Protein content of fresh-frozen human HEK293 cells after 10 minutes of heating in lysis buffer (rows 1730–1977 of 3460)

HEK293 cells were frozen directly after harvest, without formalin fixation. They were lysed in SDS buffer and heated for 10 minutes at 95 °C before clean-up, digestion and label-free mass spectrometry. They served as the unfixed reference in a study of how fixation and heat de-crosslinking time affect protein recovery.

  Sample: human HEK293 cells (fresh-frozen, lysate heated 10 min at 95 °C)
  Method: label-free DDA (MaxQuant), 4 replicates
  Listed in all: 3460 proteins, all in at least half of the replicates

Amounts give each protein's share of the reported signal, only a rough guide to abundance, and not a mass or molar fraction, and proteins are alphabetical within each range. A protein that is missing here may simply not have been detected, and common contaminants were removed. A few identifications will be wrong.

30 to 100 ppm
  ACAD9 Complex I assembly factor ACAD9, mitochondrial
  AKAP8L A-kinase anchor protein 8-like
  ANKHD1 Ankyrin repeat and KH domain-containing protein 1
  ANP32E Acidic leucine-rich nuclear phosphoprotein 32 family member E
  AP2M1 AP-2 complex subunit mu
  AP3D1 AP-3 complex subunit delta-1
  APEH Acylamino-acid-releasing enzyme
  ARHGEF2 Rho guanine nucleotide exchange factor 2
  ARL3 ADP-ribosylation factor-like protein 3
  ATP1B1 Sodium/potassium-transporting ATPase subunit beta-1
  BMS1 Ribosome biogenesis protein BMS1 homolog
  CBFB Core-binding factor subunit beta
  CCDC59 Thyroid transcription factor 1-associated protein 26
  CCDC6 Coiled-coil domain-containing protein 6
  CD2BP2 CD2 antigen cytoplasmic tail-binding protein 2
  CDC123 Translation initiation factor eIF2 assembly protein
  CDKN2A Cyclin-dependent kinase inhibitor 2A
  CHAF1A Chromatin assembly factor 1 subunit A
  CHAF1B Chromatin assembly factor 1 subunit B
  CHLSN Protein cholesin
  COX7A2 Cytochrome c oxidase subunit 7A2, mitochondrial
  CSTF1 Cleavage stimulation factor subunit 1
  CSTF3 Cleavage stimulation factor subunit 3
  CWC15 Spliceosome-associated protein CWC15 homolog
  CWF19L1 CWF19-like protein 1
  CZIB CXXC motif containing zinc binding protein
  DBT Lipoamide acyltransferase component of branched-chain alpha-keto acid dehydrogenase complex, mitochondrial
  DCTN4 Dynactin subunit 4
  DCUN1D5 DCN1-like protein 5
  DDRGK1 DDRGK domain-containing protein 1
  DHX37 Probable ATP-dependent RNA helicase DHX37
  DHX38 Pre-mRNA-splicing factor ATP-dependent RNA helicase PRP16
  DPM1 Dolichol-phosphate mannosyltransferase subunit 1
  ELMOD2 ELMO domain-containing protein 2
  EXOSC2 Exosome complex component RRP4
  EXOSC4 Exosome complex component RRP41
  FAM120A Constitutive coactivator of PPAR-gamma-like protein 1
  FANCI Fanconi anemia group I protein
  FTH1 Ferritin heavy chain
  FTO Alpha-ketoglutarate-dependent dioxygenase FTO
  G3BP2 Ras GTPase-activating protein-binding protein 2
  GBF1 Golgi-specific brefeldin A-resistance guanine nucleotide exchange factor 1
  GHITM Growth hormone-inducible transmembrane protein
  GIGYF2 GRB10-interacting GYF protein 2
  GORASP2 Golgi reassembly-stacking protein 2
  GPD2 Glycerol-3-phosphate dehydrogenase, mitochondrial
  GTF3C5 General transcription factor 3C polypeptide 5
  H1-4 Histone H1.4
  HMGA2 High mobility group protein HMGI-C
  IGBP1 Immunoglobulin-binding protein 1
  IGF2R Cation-independent mannose-6-phosphate receptor
  IRGQ Immunity-related GTPase family Q protein
  LAMC1 Laminin subunit gamma-1
  LAMTOR5 Ragulator complex protein LAMTOR5
  LEMD3 Inner nuclear membrane protein Man1
  LLPH Protein LLP homolog
  LPCAT1 Lysophosphatidylcholine acyltransferase 1
  LSM6 U6 snRNA-associated Sm-like protein LSm6
  LYRM7 Complex III assembly factor LYRM7
  MMGT1 ER membrane protein complex subunit 5
  MOB1A/MOB1B MOB kinase activator 1A
  MOGS Mannosyl-oligosaccharide glucosidase
  MPI Mannose-6-phosphate isomerase
  MRFAP1 MORF4 family-associated protein 1
  MRPL18 Large ribosomal subunit protein uL18m
  MRPL24 Large ribosomal subunit protein uL24m
  MRPS2 Small ribosomal subunit protein uS2m
  MRPS5 Small ribosomal subunit protein uS5m
  MYH14 Myosin-14
  NAA25 N-alpha-acetyltransferase 25, NatB auxiliary subunit
  NAE1 NEDD8-activating enzyme E1 regulatory subunit
  NDUFA9 NADH dehydrogenase [ubiquinone] 1 alpha subcomplex subunit 9, mitochondrial
  NDUFB9 NADH dehydrogenase [ubiquinone] 1 beta subcomplex subunit 9
  NELFB Negative elongation factor B
  NHP2 H/ACA ribonucleoprotein complex subunit 2
  NME4 Nucleoside diphosphate kinase, mitochondrial
  NOB1 RNA-binding protein NOB1
  NOL6 Nucleolar protein 6
  NSDHL Sterol-4-alpha-carboxylate 3-dehydrogenase, decarboxylating
  NTPCR Cancer-related nucleoside-triphosphatase
  NUCB1 Nucleobindin-1
  NUFIP2 FMR1-interacting protein NUFIP2
  NUP160 Nuclear pore complex protein Nup160
  NUP43 Nucleoporin Nup43
  NUP58 Nucleoporin p58/p45
  OGA Protein O-GlcNAcase
  OSBP Oxysterol-binding protein 1
  OXSR1 Serine/threonine-protein kinase OSR1
  PAK4 Serine/threonine-protein kinase PAK 4
  PGLS 6-phosphogluconolactonase
  PHAX Phosphorylated adapter RNA export protein
  PINX1 PIN2/TERF1-interacting telomerase inhibitor 1
  PLOD1 Procollagen-lysine,2-oxoglutarate 5-dioxygenase 1
  PMVK Phosphomevalonate kinase
  POLR1A DNA-directed RNA polymerase I subunit RPA1
  PPIH Peptidyl-prolyl cis-trans isomerase H
  PPME1 Protein phosphatase methylesterase 1
  PPP1R10 Serine/threonine-protein phosphatase 1 regulatory subunit 10
  PSMF1 Proteasome inhibitor PI31 subunit
  PTPA Serine/threonine-protein phosphatase 2A activator
  PURA Transcriptional activator protein Pur-alpha
  PYGB Glycogen phosphorylase, brain form
  QRICH1 Transcriptional regulator QRICH1
  RABL6 Rab-like protein 6
  RBBP6 E3 ubiquitin-protein ligase RBBP6
  RHEB GTP-binding protein Rheb
  RNF114 E3 ubiquitin-protein ligase RNF114
  RPAP3 RNA polymerase II-associated protein 3
  RPS6KA3 Ribosomal protein S6 kinase alpha-3
  RRM2 Ribonucleoside-diphosphate reductase subunit M2
  SAMM50 Sorting and assembly machinery component 50 homolog
  SAR1B Small COPII coat GTPase SAR1B
  SCAF11 Protein SCAF11
  SDAD1 Protein SDA1 homolog
  SDF2 Stromal cell-derived factor 2
  SDHC Succinate dehydrogenase cytochrome b560 subunit, mitochondrial
  SEC23A Protein transport protein Sec23A
  SEC24C Protein transport protein Sec24C
  SERPINB6 Serpin B6
  SIGMAR1 Sigma non-opioid intracellular receptor 1
  SLC7A5 Large neutral amino acids transporter small subunit 1
  SLTM SAFB-like transcription modulator
  SNX5 Sorting nexin-5
  SPCS1 Signal peptidase complex subunit 1
  SUZ12 Polycomb protein SUZ12
  SYNJ2BP Synaptojanin-2-binding protein
  TBCC Tubulin-specific chaperone C
  TBL2 Transducin beta-like protein 2
  TIPRL TIP41-like protein
  TLE3 Transducin-like enhancer protein 3
  TMED4 Transmembrane emp24 domain-containing protein 4
  TMEM43 Transmembrane protein 43
  TOMM34 Mitochondrial import receptor subunit TOM34
  TRMT1 tRNA (guanine(26)-N(2))-dimethyltransferase
  UBQLN2 Ubiquilin-2
  UFM1 Ubiquitin-fold modifier 1
  VPS25 Vacuolar protein-sorting-associated protein 25
  WDR77 Methylosome protein WDR77
  YARS2 Tyrosine--tRNA ligase, mitochondrial
  ZNF638 Zinc finger protein 638

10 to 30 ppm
  AASS Alpha-aminoadipic semialdehyde synthase, mitochondrial
  ABI1/ABI2 Abl interactor 1
  ACOT1/ACOT2 Acyl-coenzyme A thioesterase 1
  AGFG1 Arf-GAP domain and FG repeat-containing protein 1
  AHNAK Neuroblast differentiation-associated protein AHNAK
  AIF1L Allograft inflammatory factor 1-like
  AKAP1 A-kinase anchor protein 1, mitochondrial
  AKR7A2 Aflatoxin B1 aldehyde reductase member 2
  ARFGEF2 Brefeldin A-inhibited guanine nucleotide-exchange protein 2
  ARID1A AT-rich interactive domain-containing protein 1A
  ARPC5 Actin-related protein 2/3 complex subunit 5
  ATP6AP2 Renin receptor
  BNIP1 Vesicle transport protein SEC20
  CARM1 Histone-arginine methyltransferase CARM1
  CASP3 Caspase-3
  CDC34 Ubiquitin-conjugating enzyme E2 R1
  CDK11A/CDK11B Cyclin-dependent kinase 11A
  CFDP1 Craniofacial development protein 1
  CGGBP1 CGG triplet repeat-binding protein 1
  CHD1 Chromodomain-helicase-DNA-binding protein 1
  CKAP2 Cytoskeleton-associated protein 2
  COASY Bifunctional coenzyme A synthase
  COPZ1 Coatomer subunit zeta-1
  COQ9 Ubiquinone biosynthesis protein COQ9, mitochondrial
  CORO1B Coronin-1B
  CYC1 Cytochrome c1, heme protein, mitochondrial
  DAD1 Dolichyl-diphosphooligosaccharide--protein glycosyltransferase subunit DAD1
  DIMT1 Dimethyladenosine transferase
  DLAT Dihydrolipoyllysine-residue acetyltransferase component of pyruvate dehydrogenase complex, mitochondrial
  DNASE2 Deoxyribonuclease-2-alpha
  DNPH1 5-hydroxymethyl-dUMP N-hydrolase
  DYNC1LI2 Cytoplasmic dynein 1 light intermediate chain 2
  EPN1 Epsin-1
  EXOSC7 Exosome complex component RRP42
  FAF1 FAS-associated factor 1
  GFM1 Elongation factor G, mitochondrial
  GLYR1 Cytokine-like nuclear factor N-PAC
  GRN Progranulin
  GSK3A Glycogen synthase kinase-3 alpha
  GSPT2 Eukaryotic peptide chain release factor GTP-binding subunit ERF3B
  H1-3 Histone H1.3
  HMGN5 High mobility group nucleosome-binding domain-containing protein 5
  IPO11 Importin-11
  IPO9 Importin-9
  KLC2 Kinesin light chain 2
  KPNA1 Importin subunit alpha-5
  LAMB1 Laminin subunit beta-1
  LSM3 U6 snRNA-associated Sm-like protein LSm3
  MAK16 Protein MAK16 homolog
  MRPL1 Large ribosomal subunit protein uL1m
  MRPL13 Large ribosomal subunit protein uL13m
  MRPL27 Large ribosomal subunit protein bL27m
  MRPL38 Large ribosomal subunit protein mL38
  MRPL49 Large ribosomal subunit protein mL49
  MRPS30 Large ribosomal subunit protein mL65
  MTX1 Metaxin-1
  NCDN Neurochondrin
  NDUFA2 NADH dehydrogenase [ubiquinone] 1 alpha subcomplex subunit 2
  NOL10 Nucleolar protein 10
  NT5C2 Cytosolic purine 5'-nucleotidase
  PAF1 RNA polymerase II-associated factor 1 homolog
  PBRM1 Protein polybromo-1
  PDCD4 Programmed cell death protein 4
  PDE12 2',5'-phosphodiesterase 12
  PFDN4 Prefoldin subunit 4
  PGP Glycerol-3-phosphate phosphatase
  PHPT1 14 kDa phosphohistidine phosphatase
  PIP4K2C Phosphatidylinositol 5-phosphate 4-kinase type-2 gamma
  PLPBP Pyridoxal phosphate homeostasis protein
  PNO1 RNA-binding protein PNO1
  POLR3C DNA-directed RNA polymerase III subunit RPC3
  PPP6R3 Serine/threonine-protein phosphatase 6 regulatory subunit 3
  PRDX5 Peroxiredoxin-5, mitochondrial
  PSME3IP1 PSME3-interacting protein
  PTCD3 Small ribosomal subunit protein mS39
  PUS7 Pseudouridylate synthase 7 homolog
  RAB3GAP1 Rab3 GTPase-activating protein catalytic subunit
  RAI14 Ankycorbin
  RBM27 RNA-binding protein 27
  RELA Transcription factor p65
  RHOT2 Mitochondrial Rho GTPase 2
  RRP9 U3 small nucleolar RNA-interacting protein 2
  RSU1 Ras suppressor protein 1
  SCML2 Sex comb on midleg-like protein 2
  SDE2 Splicing regulator SDE2
  SH3GLB1 Endophilin-B1
  SH3GLB2 Endophilin-B2
  SLC12A2 Solute carrier family 12 member 2
  SLC2A1 Solute carrier family 2, facilitated glucose transporter member 1
  SNX27 Sorting nexin-27
  STAT1 Signal transducer and activator of transcription 1-alpha/beta
  SYNGR2 Synaptogyrin-2
  TELO2 Telomere length regulation protein TEL2 homolog
  THUMPD1 THUMP domain-containing protein 1
  TIMM17B Mitochondrial import inner membrane translocase subunit Tim17-B
  TMA16 Translation machinery-associated protein 16
  TRMT1L tRNA (guanine(27)-N(2))-dimethyltransferase
  TUBB6 Tubulin beta-6 chain
  UBE2V2 Ubiquitin-conjugating enzyme E2 variant 2
  UBE2Z Ubiquitin-conjugating enzyme E2 Z
  UBR4 E3 ubiquitin-protein ligase UBR4
  UGDH UDP-glucose 6-dehydrogenase
  UGGT1 UDP-glucose:glycoprotein glucosyltransferase 1
  UQCR10 Cytochrome b-c1 complex subunit 9
  VTA1 Vacuolar protein sorting-associated protein VTA1 homolog
  YES1 Tyrosine-protein kinase Yes
  YTHDF3 YTH domain-containing family protein 3
  ZNRD2 Protein ZNRD2